## NEK1 – non-specific serine/threonine protein kinase, Sus scrofa [A0A286ZYY1]

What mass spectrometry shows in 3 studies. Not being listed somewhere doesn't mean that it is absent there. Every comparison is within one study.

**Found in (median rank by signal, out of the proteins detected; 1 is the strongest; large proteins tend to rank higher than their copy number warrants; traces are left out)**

endometrium  rank 3400 of 5100 (1 study)
pituitary gland  rank 3800 of 6400 (1 study)
pancreas  rank 4700 of 6900 (1 study)